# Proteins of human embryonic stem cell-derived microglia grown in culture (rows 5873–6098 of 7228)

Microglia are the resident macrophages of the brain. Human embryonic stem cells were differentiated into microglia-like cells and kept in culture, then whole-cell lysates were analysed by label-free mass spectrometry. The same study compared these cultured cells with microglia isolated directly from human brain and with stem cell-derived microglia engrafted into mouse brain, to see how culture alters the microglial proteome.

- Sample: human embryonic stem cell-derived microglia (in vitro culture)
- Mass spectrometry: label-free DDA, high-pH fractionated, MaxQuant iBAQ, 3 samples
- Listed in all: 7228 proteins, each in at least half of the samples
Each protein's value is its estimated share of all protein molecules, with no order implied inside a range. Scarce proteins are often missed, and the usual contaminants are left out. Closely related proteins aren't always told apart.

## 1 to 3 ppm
- ABI2 (Abl interactor 2)
- ABT1 (Activator of basal transcription 1)
- ACAD11 (Acyl-CoA dehydrogenase family member 11)
- ACTR5 (Actin-related protein 5)
- ADAMTS15 (A disintegrin and metalloproteinase with thrombospondin motifs 15)
- ADAMTSL4 (ADAMTS-like protein 4)
- ANTXR2 (Anthrax toxin receptor 2)
- APOBEC3B (DNA dC->dU-editing enzyme APOBEC-3B)
- ARHGAP15 (Rho GTPase-activating protein 15)
- ARID3B (AT-rich interactive domain-containing protein 3B)
- AZU1 (Azurocidin)
- B4GALT7 (Beta-1,4-galactosyltransferase 7)
- BAD (Bcl2-associated agonist of cell death)
- BCAR1 (Breast cancer anti-estrogen resistance protein 1)
- BHLHE41 (Class E basic helix-loop-helix protein 41)
- BIN3 (Bridging integrator 3)
- BIRC7 (Baculoviral IAP repeat-containing protein 7)
- BORCS7 (BLOC-1-related complex subunit 7)
- BPI (Bactericidal permeability-increasing protein)
- BRK1 (Protein BRICK1)
- BTD (Biotinidase)
- C3orf33 (Protein C3orf33)
- CAMK4 (Calcium/calmodulin-dependent protein kinase type IV)
- CAMSAP2 (Calmodulin-regulated spectrin-associated protein 2)
- CCDC92 (Coiled-coil domain-containing protein 92)
- CCNL2 (Cyclin-L2)
- CD1D (Antigen-presenting glycoprotein CD1d)
- CDK19 (Cyclin-dependent kinase 19)
- CDKN2A (Cyclin-dependent kinase inhibitor 2A)
- CDYL (Chromodomain Y-like protein)
- CENPC (Centromere protein C)
- CEP41 (Centrosomal protein of 41 kDa)
- CERS4 (Ceramide synthase 4)
- CFAP36 (Cilia- and flagella-associated protein 36)
- CGAS (Cyclic GMP-AMP synthase)
- CGNL1 (Cingulin-like protein 1)
- CHMP4C (Charged multivesicular body protein 4c)
- CLEC5A (C-type lectin domain family 5 member A)
- COL6A2 (Collagen alpha-2(VI) chain)
- COMTD1 (Catechol O-methyltransferase domain-containing protein 1)
- CPB2 (Carboxypeptidase B2)
- CRISPLD1 (Cysteine-rich secretory protein LCCL domain-containing 1)
- CTCF (Transcriptional repressor CTCF)
- CUEDC2 (CUE domain-containing protein 2)
- DCAF1 (DDB1- and CUL4-associated factor 1)
- DCAF5 (DDB1- and CUL4-associated factor 5)
- DDX49 (Probable ATP-dependent RNA helicase DDX49)
- DDX51 (ATP-dependent RNA helicase DDX51)
- DDX55 (ATP-dependent RNA helicase DDX55)
- DGKQ (Diacylglycerol kinase theta)
- DHPS (Deoxyhypusine synthase)
- DHRS13 (Dehydrogenase/reductase SDR family member 13)
- DNAJB9 (DnaJ homolog subfamily B member 9)
- DOLK (Dolichol kinase)
- DPYD (Dihydropyrimidine dehydrogenase [NADP(+)])
- E2F4 (Transcription factor E2F4)
- EED (Polycomb protein EED)
- EHMT1 (Histone-lysine N-methyltransferase EHMT1)
- ELF4 (ETS-related transcription factor Elf-4)
- EPDR1 (Mammalian ependymin-related protein 1)
- EPM2AIP1 (EPM2A-interacting protein 1)
- FBXO38 (F-box only protein 38)
- FLRT2 (Leucine-rich repeat transmembrane protein FLRT2)
- FOXK2 (Forkhead box protein K2)
- G6PC3 (Glucose-6-phosphatase 3)
- GABPB1 (GA-binding protein subunit beta-1)
- GDPD1 (Lysophospholipase D GDPD1)
- GFOD1 (Glucose-fructose oxidoreductase domain-containing protein 1)
- GMEB2 (Glucocorticoid modulatory element-binding protein 2)
- GNL3L (Guanine nucleotide-binding protein-like 3-like protein)
- GPS2 (G protein pathway suppressor 2)
- HDAC3 (Histone deacetylase 3)
- HEATR6 (HEAT repeat-containing protein 6)
- HFE (Hereditary hemochromatosis protein)
- HMGCR (3-hydroxy-3-methylglutaryl-coenzyme A reductase)
- ICA1 (Islet cell autoantigen 1)
- IDNK (Probable gluconokinase)
- IL17RA (Interleukin-17 receptor A)
- INO80E (INO80 complex subunit E)
- INTS6 (Integrator complex subunit 6)
- IP6K1 (Inositol hexakisphosphate kinase 1)
- IRF2 (Interferon regulatory factor 2)
- IRF8 (Interferon regulatory factor 8)
- IRF9 (Interferon regulatory factor 9)
- ITPKB (Inositol-trisphosphate 3-kinase B)
- JAK2 (Tyrosine-protein kinase JAK2)
- JUN (Transcription factor Jun)
- KANK4 (KN motif and ankyrin repeat domain-containing protein 4)
- KCNMA1 (Calcium-activated potassium channel subunit alpha-1)
- KDM2A (Lysine-specific demethylase 2A)
- KHK (Ketohexokinase)
- KIF16B (Kinesin-like protein KIF16B)
- KIF1A (Kinesin-like protein KIF1A)
- KIF3A (Kinesin-like protein KIF3A)
- KLHL22 (Kelch-like protein 22)
- LCN2 (Neutrophil gelatinase-associated lipocalin)
- LDLR (Low-density lipoprotein receptor)
- LGALS7 (Galectin-7)
- LIG3 (DNA ligase 3)
- LILRA6 (Leukocyte immunoglobulin-like receptor subfamily A member 6)
- LILRB5 (Leukocyte immunoglobulin-like receptor subfamily B member 5)
- LRRC41 (Leucine-rich repeat-containing protein 41)
- LRRC8D (Volume-regulated anion channel subunit LRRC8D)
- LRWD1 (Leucine-rich repeat and WD repeat-containing protein 1)
- LUC7L (Putative RNA-binding protein Luc7-like 1)
- LZTR1 (Leucine-zipper-like transcriptional regulator 1)
- MAP4K3 (Mitogen-activated protein kinase kinase kinase kinase 3)
- MARCO (Macrophage receptor MARCO)
- MB21D2 (Nucleotidyltransferase MB21D2)
- MBTPS2 (Membrane-bound transcription factor site-2 protease)
- MED14 (Mediator of RNA polymerase II transcription subunit 14)
- MED30 (Mediator of RNA polymerase II transcription subunit 30)
- MFHAS1 (Malignant fibrous histiocytoma-amplified sequence 1)
- MICALL2 (MICAL-like protein 2)
- MID1IP1 (Mid1-interacting protein 1)
- MIDEAS (Mitotic deacetylase-associated SANT domain protein)
- MKI67 (Proliferation marker protein Ki-67)
- MPDZ (Multiple PDZ domain protein)
- MSH3 (DNA mismatch repair protein Msh3)
- MSL2 (E3 ubiquitin-protein ligase MSL2)
- MTA1 (Metastasis-associated protein MTA1)
- MTCL2 (Microtubule cross-linking factor 2)
- MTSS1 (Protein MTSS 1)
- MTX3 (Metaxin-3)
- MYH10 (Myosin-10)
- NBEAL2 (Neurobeachin-like protein 2)
- NCKAP1 (Nck-associated protein 1)
- NDST2 (Bifunctional heparan sulfate N-deacetylase/N-sulfotransferase 2)
- NKIRAS1 (NF-kappa-B inhibitor-interacting Ras-like protein 1)
- NLE1 (Notchless protein homolog 1)
- NOTCH1 (Neurogenic locus notch homolog protein 1)
- ORC3 (Origin recognition complex subunit 3)
- P4HTM (Transmembrane prolyl 4-hydroxylase)
- PAGR1 (PAXIP1-associated glutamate-rich protein 1)
- PAK4 (Serine/threonine-protein kinase PAK 4)
- PANK3 (Pantothenate kinase 3)
- PDCD2 (Programmed cell death protein 2)
- PDE4DIP (Myomegalin)
- PDK1 ([Pyruvate dehydrogenase (acetyl-transferring)] kinase isozyme 1, mitochondrial)
- PEX10 (Peroxisome biogenesis factor 10)
- PEX11G (Peroxisomal membrane protein 11C)
- PHF14 (PHD finger protein 14)
- PIGB (GPI alpha-1,2-mannosyltransferase 3)
- PIK3IP1 (Phosphoinositide-3-kinase-interacting protein 1)
- POLR1A (DNA-directed RNA polymerase I subunit RPA1)
- POTEI (POTE ankyrin domain family member I)
- PPP1R13B (Apoptosis-stimulating of p53 protein 1)
- PPP2R1B (Serine/threonine-protein phosphatase 2A 65 kDa regulatory subunit A beta isoform)
- PPP2R2D (Serine/threonine-protein phosphatase 2A 55 kDa regulatory subunit B delta isoform)
- PRMT9 (Protein arginine N-methyltransferase 9)
- PTPN18 (Tyrosine-protein phosphatase non-receptor type 18)
- PTPRK (Receptor-type tyrosine-protein phosphatase kappa)
- PYROXD1 (Pyridine nucleotide-disulfide oxidoreductase domain-containing protein 1)
- PYURF (Protein preY, mitochondrial)
- RBBP6 (E3 ubiquitin-protein ligase RBBP6)
- RBM45 (RNA-binding protein 45)
- RGP1 (RAB6A-GEF complex partner protein 2)
- RIN2 (Ras and Rab interactor 2)
- RPS6KB1 (Ribosomal protein S6 kinase beta-1)
- RRAGD (Ras-related GTP-binding protein D)
- RTL8C/RTL8A (Retrotransposon Gag-like protein 8C)
- RXRA (Retinoic acid receptor RXR-alpha)
- S100A16 (Protein S100-A16)
- SASH1 (SAM and SH3 domain-containing protein 1)
- SBNO1 (Protein strawberry notch homolog 1)
- SDE2 (Splicing regulator SDE2)
- SDHAF1 (Succinate dehydrogenase assembly factor 1, mitochondrial)
- SEMA4C (Semaphorin-4C)
- SENP8 (Sentrin-specific protease 8)
- SERGEF (Secretion-regulating guanine nucleotide exchange factor)
- SESN2 (Sestrin-2)
- SFSWAP (Splicing factor, suppressor of white-apricot homolog)
- SIRT6 (NAD-dependent protein deacylase sirtuin-6)
- SLC12A4 (Solute carrier family 12 member 4)
- SLC20A2 (Sodium-dependent phosphate transporter 2)
- SLC25A15 (Mitochondrial ornithine transporter 1)
- SLC25A16 (Solute carrier family 25 member 16)
- SLC25A30 (Kidney mitochondrial carrier protein 1)
- SLC35B3 (Adenosine 3'-phospho 5'-phosphosulfate transporter 2)
- SLC37A4 (Glucose-6-phosphate exchanger SLC37A4)
- SLC66A2 (Solute carrier family 66 member 2)
- SMARCAL1 (SWI/SNF-related matrix-associated actin-dependent regulator of chromatin subfamily A-like protein 1)
- SNIP1 (Smad nuclear-interacting protein 1)
- SPRYD3 (SPRY domain-containing protein 3)
- SSBP2 (Single-stranded DNA-binding protein 2)
- STK16 (Serine/threonine-protein kinase 16)
- STK25 (Serine/threonine-protein kinase 25)
- STON2 (Stonin-2)
- SUZ12 (Polycomb protein SUZ12)
- SYNE3 (Nesprin-3)
- TBC1D20 (TBC1 domain family member 20)
- TDG (G/T mismatch-specific thymine DNA glycosylase)
- TEFM (Transcription elongation factor, mitochondrial)
- TEPSIN (AP-4 complex accessory subunit Tepsin)
- TESK2 (Dual specificity testis-specific protein kinase 2)
- TFEC (Transcription factor EC)
- TIAM1 (Rho guanine nucleotide exchange factor TIAM1)
- TMC8 (Transmembrane channel-like protein 8)
- TMCO3 (Transmembrane and coiled-coil domain-containing protein 3)
- TMEM184B (Transmembrane protein 184B)
- TMEM209 (Transmembrane protein 209)
- TMEM259 (Membralin)
- TMEM35B (Transmembrane protein 35B)
- TNC (Tenascin)
- TOM1L2 (TOM1-like protein 2)
- TPCN1 (Two pore channel protein 1)
- TRIM11 (E3 ubiquitin-protein ligase TRIM11)
- TRIM14 (Tripartite motif-containing protein 14)
- TRNAU1AP (tRNA selenocysteine 1-associated protein 1)
- TRPM4 (Transient receptor potential cation channel subfamily M member 4)
- TRRAP (Transformation/transcription domain-associated protein)
- TTC9 (Tetratricopeptide repeat protein 9A)
- TYMS (Thymidylate synthase)
- UBE2S (Ubiquitin-conjugating enzyme E2 S)
- UQCC3 (Ubiquinol-cytochrome-c reductase complex assembly factor 3)
- URB2 (Unhealthy ribosome biogenesis protein 2 homolog)
- WASL (Actin nucleation-promoting factor WASL)
- WDR24 (GATOR2 complex protein WDR24)
- WDR47 (WD repeat-containing protein 47)
- WWP2 (NEDD4-like E3 ubiquitin-protein ligase WWP2)
- XPO6 (Exportin-6)
- XPR1 (Solute carrier family 53 member 1)
- YEATS4 (YEATS domain-containing protein 4)
- YRDC (Threonylcarbamoyl-AMP synthase)
- ZFAND3 (AN1-type zinc finger protein 3)
- ZNF24 (Zinc finger protein 24)